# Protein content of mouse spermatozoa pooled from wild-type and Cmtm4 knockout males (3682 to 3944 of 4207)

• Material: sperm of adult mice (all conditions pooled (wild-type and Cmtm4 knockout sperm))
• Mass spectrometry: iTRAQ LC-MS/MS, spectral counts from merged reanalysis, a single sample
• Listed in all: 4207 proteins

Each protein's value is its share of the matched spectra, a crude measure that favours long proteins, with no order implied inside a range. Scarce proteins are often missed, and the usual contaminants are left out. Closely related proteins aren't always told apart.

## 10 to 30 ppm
gene_name,accession,protein_name
2310061I04Rik,Q3UM69,Uncharacterized protein
Aars2,Q14CH7,"Alanine--tRNA ligase, mitochondrial"
Abca17,E9PX95,ATP-binding cassette sub-family A member 17
Abhd3,Q91ZH7,Phospholipase ABHD3
Abhd5,Q9DBL9,1-acylglycerol-3-phosphate O-acyltransferase ABHD5
Actn1,Q7TPR4,Alpha-actinin-1
Adam18,Q9R157,Disintegrin and metalloproteinase domain-containing protein 18
Adam25,Q9R159,Disintegrin and metalloproteinase domain-containing protein 25
Afdn,Q9QZQ1,Afadin
Aga,Q64191,N(4)-(beta-N-acetylglucosaminyl)-L-asparaginase
Agrn,A2ASQ1,Agrin
Akt1s1,Q9D1F4,Proline-rich AKT1 substrate 1
Akt2,Q60823,RAC-beta serine/threonine-protein kinase
Als2,Q920R0,Alsin
Amfr,Q9R049,E3 ubiquitin-protein ligase AMFR
Anapc1,P53995,Anaphase-promoting complex subunit 1
Ankle2,Q6P1H6,Ankyrin repeat and LEM domain-containing protein 2
Anks1a,P59672,Ankyrin repeat and SAM domain-containing protein 1A
Antkmt,Q501J2,Adenine nucleotide translocase lysine N-methyltransferase
Aqp9,Q9JJJ3,Aquaporin-9
Arap1,Q4LDD4,"Arf-GAP with Rho-GAP domain, ANK repeat and PH domain-containing protein 1"
Arhgap18,Q8K0Q5,Rho GTPase-activating protein 18
Arhgap5,P97393,Rho GTPase-activating protein 5
Arl6,O88848,ADP-ribosylation factor-like protein 6
Armcx1,Q9CX83,Armadillo repeat-containing X-linked protein 1
Armcx2,Q6A058,Armadillo repeat-containing X-linked protein 2
Babam1,Q3UI43,BRISC and BRCA1-A complex member 1
Bax,Q07813,Apoptosis regulator BAX
Baz1b,Q9Z277,Tyrosine-protein kinase BAZ1B
Bcas2,Q9D287,Pre-mRNA-splicing factor SPF27
Bltp2,Q5SYL3,Bridge-like lipid transfer protein family member 2
Bltp3a,Q570Z6,MKIAA4127 protein
Bltp3b,A2RSJ4,Bridge-like lipid transfer protein family member 3B
Bpifa3,Q9D9J8,BPI fold-containing family A member 3
Brca2,P97929,Breast cancer type 2 susceptibility protein homolog
Carm1,Q9WVG6,Histone-arginine methyltransferase CARM1
Casp7,P97864,Caspase-7
Casp8,O89110,Caspase-8
Cavin3,Q91VJ2,Caveolae-associated protein 3
Ccdc127,Q3TC33,Coiled-coil domain-containing protein 127
Ccdc38,Q8CDN8,Coiled-coil domain-containing protein 38
Ccdc91,Q9D8L5,Coiled-coil domain-containing protein 91
Cd151,O35566,CD151 antigen
Cep128,Q8BI22,Centrosomal protein of 128 kDa
Cfap221,A9Q751,Cilia- and flagella-associated protein 221
Cfap97d1,Q9DAN9,Sperm axonemal maintenance protein CFAP97D1
Cgn,P59242,Cingulin
Chkb,O55229,Choline/ethanolamine kinase
Chmp5,Q9D7S9,Charged multivesicular body protein 5
Ciao2a,Q9DCL2,Cytosolic iron-sulfur assembly component 2A
Ciao2b,Q9D187,Cytosolic iron-sulfur assembly component 2B
Clcc1,Q99LI2,Chloride channel CLIC-like protein 1
Cluh,Q5SW19,Clustered mitochondria protein homolog
Col12a1,Q60847,Collagen alpha-1(XII) chain
Commd3,Q63829,COMM domain-containing protein 3
Commd6,Q3V4B5,COMM domain-containing protein 6
Coro1a,O89053,Coronin-1A
Coro2b,Q8BH44,Coronin-2B
Cox20,Q9D7J4,"Cytochrome c oxidase assembly protein COX20, mitochondrial"
Cpa3,P15089,Mast cell carboxypeptidase A
Cpsf3,Q9QXK7,Cleavage and polyadenylation specificity factor subunit 3
Crybg1,A0A0G2JG52,Crystallin beta-gamma domain containing 1
Cttn,Q60598,Src substrate cortactin
Cyp4f13,Q99KY6,"Cytochrome P450, family 4, subfamily f, polypeptide 13"
Dab2,P98078,Disabled homolog 2
Dctn3,Q9Z0Y1,Dynactin subunit 3
Dennd10,Q9D8N2,DENN domain-containing protein 10
Dhx32,Q8BZS9,Putative pre-mRNA-splicing factor ATP-dependent RNA helicase DHX32
Dnaaf5,B9EJR8,Dynein axonemal assembly factor 5
Dnajb8,Q9QYI7,DnaJ homolog subfamily B member 8
Dnajc30,P59041,"DnaJ homolog subfamily C member 30, mitochondrial"
Dok1,P97465,Docking protein 1
Dpagt1,P42867,UDP-N-acetylglucosamine--dolichyl-phosphate N-acetylglucosaminephosphotransferase
Dph6,Q9CQ28,Diphthine--ammonia ligase
Dus3l,Q91XI1,tRNA-dihydrouridine(47) synthase [NAD(P)(+)]-like
Dync1li1,Q8R1Q8,Cytoplasmic dynein 1 light intermediate chain 1
Dynlt2b,Q9CQ66,Dynein light chain Tctex-type protein 2B
E9QMW4,E9QMW4,Uncharacterized protein C16orf96 homolog
Eif3j1,Q3UGC7,Eukaryotic translation initiation factor 3 subunit J-A
Enpp2,Q9R1E6,Autotaxin
Epdr1,Q99M71,Mammalian ependymin-related protein 1
Esyt3,Q5DTI8,Extended synaptotagmin-3
Exoc4,O35382,Exocyst complex component 4
Exoc8,Q6PGF7,Exocyst complex component 8
Ext2,P70428,Exostosin-2
Fabp5,Q05816,Fatty acid-binding protein 5
Fam111a,Q9D2L9,Serine protease FAM111A
Fam186a,K3W4Q5,"Family with sequence similarity 186, member A"
Fam187a,Q9D3R5,Ig-like V-type domain-containing protein FAM187A
Fam98a,Q3TJZ6,Protein FAM98A
Fastkd2,Q922E6,"FAST kinase domain-containing protein 2, mitochondrial"
Fbxo22,Q78JE5,F-box only protein 22
Fmnl3,Q6ZPF4,Formin-like protein 3
Gabpa,Q00422,GA-binding protein alpha chain
Gal3st4,Q3V1B8,Galactose-3-O-sulfotransferase 4
Gatb,Q99JT1,"Glutamyl-tRNA(Gln) amidotransferase subunit B, mitochondrial"
Gcc2,Q8CHG3,GRIP and coiled-coil domain-containing protein 2
Ggcx,Q9QYC7,Vitamin K-dependent gamma-carboxylase
Gm30083,A0A2I3BPJ2,"Predicted gene, 30083"
Gm36864,A0A1Y7VJE6,"Predicted gene, 36864"
Gm614,Q3V2K1,Uncharacterized protein CXorf65 homolog
Gpr107,Q8BUV8,Protein GPR107
Gstm4,Q8R5I6,Glutathione S-transferase Mu 4
Hbs1l,Q69ZS7,HBS1-like protein
Hectd4,E9Q2E4,HECT domain E3 ubiquitin protein ligase 4
Hemk2,Q6SKR2,Methyltransferase HEMK2
Hgfac,Q9R098,Hepatocyte growth factor activator serine protease
Hmgcs1,Q8JZK9,"Hydroxymethylglutaryl-CoA synthase, cytoplasmic"
Hook2,Q7TMK6,Protein Hook homolog 2
Igtp,Q9DCE9,Immunity-related GTPase family M protein 3
Ilf2,Q9CXY6,Interleukin enhancer-binding factor 2
Ints6,Q6PCM2,Integrator complex subunit 6
Isg20,Q9JL16,Interferon-stimulated gene 20 kDa protein
Kndc1,Q0KK55,Kinase non-catalytic C-lobe domain-containing protein 1
Lrrn4,P59383,Leucine-rich repeat neuronal protein 4
Ltn1,Q6A009,E3 ubiquitin-protein ligase listerin
Lypla2,Q9WTL7,Acyl-protein thioesterase 2
Magoh,P61327,Protein mago nashi homolog
Mak16,Q8BGS0,Protein MAK16 homolog
Mars2,Q499X9,"Methionine--tRNA ligase, mitochondrial"
Mcm7,Q61881,DNA replication licensing factor MCM7
Mdk,P12025,Midkine
Mecp2,Q9Z2D6,Methyl-CpG-binding protein 2
Mical3,Q8CJ19,[F-actin]-monooxygenase MICAL3
Mink1,Q9JM52,Misshapen-like kinase 1
Mmab,Q9D273,Corrinoid adenosyltransferase MMAB
Mmp7,Q10738,Matrilysin
Mrpl44,Q9CY73,Large ribosomal subunit protein mL44
Mrpl46,Q9EQI8,Large ribosomal subunit protein mL46
Mrpl50,Q8VDT9,Large ribosomal subunit protein mL50
Mrps6,P58064,Small ribosomal subunit protein bS6m
Mrps7,Q80X85,Small ribosomal subunit protein uS7m
Mta2,Q9R190,Metastasis-associated protein MTA2
Mtmr6,Q8VE11,"Phosphatidylinositol-3,5-bisphosphate 3-phosphatase MTMR6"
Myl4,P09541,Myosin light chain 4
Naa25,Q8BWZ3,"N-alpha-acetyltransferase 25, NatB auxiliary subunit"
Nadsyn1,Q711T7,Glutamine-dependent NAD(+) synthetase
Nckipsd,Q9ESJ4,NCK-interacting protein with SH3 domain
Ncor2,Q9WU42,Nuclear receptor corepressor 2
Ndrg2,Q9QYG0,Protein NDRG2
Ndufaf4,Q9D1H6,NADH dehydrogenase [ubiquinone] 1 alpha subcomplex assembly factor 4
Ndufaf7,Q9CWG8,"Protein arginine methyltransferase NDUFAF7, mitochondrial"
Neb,A0A571BF58,Nebulin
Nipbl,Q6KCD5,Nipped-B-like protein
Nisch,Q80TM9,Nischarin
Nkiras2,Q9CR56,NF-kappa-B inhibitor-interacting Ras-like protein 2
Nmral1,Q8K2T1,NmrA-like family domain-containing protein 1
Nrm,Q8VC65,Nurim
Nt5c2,Q3V1L4,Cytosolic purine 5'-nucleotidase
Nup153,E9Q3G8,Nuclear pore complex protein Nup153
Oga,Q9EQQ9,Protein O-GlcNAcase
Otulinl,Q3TVP5,Inactive ubiquitin thioesterase OTULINL
P01631,P01631,Ig kappa chain V-II region 26-10
P2rx4,Q9JJX6,P2X purinoceptor 4
Pacsin1,Q61644,Protein kinase C and casein kinase substrate in neurons protein 1
Paip1,Q8VE62,Polyadenylate-binding protein-interacting protein 1
Parl,Q5XJY4,"Presenilin-associated rhomboid-like protein, mitochondrial"
Patj,Q63ZW7,InaD-like protein
Pcmtd1,P59913,Protein-L-isoaspartate O-methyltransferase domain-containing protein 1
Pdcl3,Q8BVF2,Phosducin-like protein 3
Pdxp,P60487,Chronophin
Pelp1,Q9DBD5,"Proline-, glutamic acid- and leucine-rich protein 1"
Pex11g,Q6P6M5,Peroxisomal membrane protein 11C
Pex13,Q9D0K1,Peroxisomal membrane protein PEX13
Pex5,O09012,Peroxisomal targeting signal 1 receptor
Pfdn5,Q9WU28,Prefoldin subunit 5
Phkg2,Q9DB30,"Phosphorylase b kinase gamma catalytic chain, liver/testis isoform"
Picalm,Q7M6Y3,Phosphatidylinositol-binding clathrin assembly protein
Pigo,Q9JJI6,"GPI ethanolamine phosphate transferase 3, catalytic subunit"
Pik3c3,Q6PF93,Phosphatidylinositol 3-kinase catalytic subunit type 3
Pin1,Q9QUR7,Peptidyl-prolyl cis-trans isomerase NIMA-interacting 1
Plcb4,Q91UZ1,"1-phosphatidylinositol 4,5-bisphosphate phosphodiesterase"
Plekha6,Q7TQG1,Pleckstrin homology domain-containing family A member 6
Plpp5,Q3UMZ3,Phospholipid phosphatase 5
Plpp6,Q9D4F2,Polyisoprenoid diphosphate/phosphate phosphohydrolase PLPP6
Pml,Q60953,Protein PML
Pmvk,Q9D1G2,Phosphomevalonate kinase
Pnkd,Q69ZP3,Probable thioesterase PNKD
Ppp1r36,D3Z0R2,Protein phosphatase 1 regulatory subunit 36
Ppp1r37,Q8BKR5,Protein phosphatase 1 regulatory subunit 37
Ppp6r1,Q7TSI3,Serine/threonine-protein phosphatase 6 regulatory subunit 1
Prr30,Q9D9B7,Proline-rich protein 30
Ptdss2,Q9Z1X2,Phosphatidylserine synthase 2
Ptpn23,Q6PB44,Tyrosine-protein phosphatase non-receptor type 23
Ptpra,P18052,Receptor-type tyrosine-protein phosphatase alpha
Pum3,Q8BKS9,Pumilio homolog 3
Q8CDN1,Q8CDN1,Uncharacterized protein C3orf20 homolog
Qki,Q9QYS9,KH domain-containing RNA-binding protein QKI
Rab25,Q9WTL2,Ras-related protein Rab-25
Rad21,Q61550,Double-strand-break repair protein rad21 homolog
Rbm25,B2RY56,RNA-binding protein 25
Reep3,Q99KK1,Receptor expression-enhancing protein 3
Rev3l,Q61493,DNA polymerase zeta catalytic subunit
Romo1,P60603,Reactive oxygen species modulator 1
Rp2,Q9EPK2,Protein XRP2
Rspry1,Q8BVR6,RING finger and SPRY domain-containing protein 1
Rtn4ip1,Q924D0,"NAD(P)H oxidoreductase RTN4IP1, mitochondrial"
Safb,D3YXK2,Scaffold attachment factor B1
Sart3,Q9JLI8,"Spliceosome associated factor 3, U4/U6 recycling protein"
Sbds,P70122,Ribosome maturation protein SBDS
Scap,Q6GQT6,Sterol regulatory element-binding protein cleavage-activating protein
Sco2,Q8VCL2,"Protein SCO2 homolog, mitochondrial"
Scyl3,Q9DBQ7,Protein-associating with the carboxyl-terminal domain of ezrin
Sdcbp2,Q99JZ0,Syntenin-2
Senp3,Q9EP97,Sentrin-specific protease 3
Serac1,Q3U213,Protein SERAC1
Sf1,Q64213,Splicing factor 1
Sf3a2,Q62203,Splicing factor 3A subunit 2
Shc1,P98083,SHC-transforming protein 1
Slc12a7,Q9WVL3,Solute carrier family 12 member 7
Slc26a2,Q62273,Sulfate transporter
Slc35a1,Q61420,CMP-sialic acid transporter
Slc35c1,Q8BLX4,GDP-fucose transporter 1
Smpdl3b,P58242,Acid sphingomyelinase-like phosphodiesterase 3b
Snta1,Q61234,Alpha-1-syntrophin
Snw1,Q9CSN1,SNW domain-containing protein 1
Snx18,Q91ZR2,Sorting nexin-18
Snx9,Q91VH2,Sorting nexin-9
Sorbs2,Q3UTJ2,Sorbin and SH3 domain-containing protein 2
Sorbs3,Q9R1Z8,Vinexin
Srpk1,O70551,SRSF protein kinase 1
Ssh3,Q8K330,Protein phosphatase Slingshot homolog 3
St3gal1,P54751,"CMP-N-acetylneuraminate-beta-galactosamide-alpha-2,3-sialyltransferase 1"
St6galnac4,Q9R2B6,"Alpha-N-acetyl-neuraminyl-2,3-beta-galactosyl-1,3-N-acetyl-galactosaminide alpha-2,6-sialyltransferase"
Stim2,P83093,Stromal interaction molecule 2
Strada,Q3UUJ4,STE20-related kinase adapter protein alpha
Stx4,P70452,Syntaxin-4
Supt5h,O55201,Transcription elongation factor SPT5
Synj1,Q8CHC4,Synaptojanin-1
Tax1bp1,Q3UKC1,Tax1-binding protein 1 homolog
Tbc1d4,Q8BYJ6,TBC1 domain family member 4
Tbca,P48428,Tubulin-specific chaperone A
Tbrg4,Q91YM4,FAST kinase domain-containing protein 4
Tex10,Q3URQ0,Testis-expressed protein 10
Thada,A8C756,tRNA (32-2'-O)-methyltransferase regulator THADA
Thoc6,Q5U4D9,THO complex subunit 6 homolog
Timm29,Q8BGX2,Mitochondrial import inner membrane translocase subunit Tim29
Tmc4,Q7TQ65,Voltage-gated chloride channel TMC4
Tmem104,Q3TB48,Transmembrane protein 104
Tmem209,Q8BRG8,Transmembrane protein 209
Tmem239,Q9DA47,Transmembrane protein 239
Tom1l2,Q5SRX1,TOM1-like protein 2
Top1,Q04750,DNA topoisomerase 1
Trrap,Q80YV3,Transformation/transcription domain-associated protein
Tsn,Q62348,Translin
Tspan6,O70401,Tetraspanin-6
Tysnd1,Q9DBA6,Peroxisomal leader peptide-processing protease
Ubtf,P25976,Nucleolar transcription factor 1
Ufm1,P61961,Ubiquitin-fold modifier 1
Ugcg,O88693,Ceramide glucosyltransferase
Ugdh,O70475,UDP-glucose 6-dehydrogenase
Uggt2,E9Q4X2,UDP-glucose:glycoprotein glucosyltransferase 1
Usp39,Q3TIX9,Ubiquitin carboxyl-terminal hydrolase 39
Vamp7,P70280,Vesicle-associated membrane protein 7
Vars2,Q3U2A8,"Valine--tRNA ligase, mitochondrial"
Vps4a,Q8VEJ9,Vacuolar protein sorting-associated protein 4A
Wdfy3,Q6VNB8,WD repeat and FYVE domain-containing protein 3
Wdr18,Q4VBE8,WD repeat-containing protein 18
Wipi2,Q80W47,WD repeat domain phosphoinositide-interacting protein 2
Ybx1,P62960,Y-box-binding protein 1
Zbtb20,Q8K0L9,Zinc finger and BTB domain-containing protein 20
Znfx1,Q8R151,NFX1-type zinc finger-containing protein 1
Zng1,Q8VEH6,Zinc-regulated GTPase metalloprotein activator 1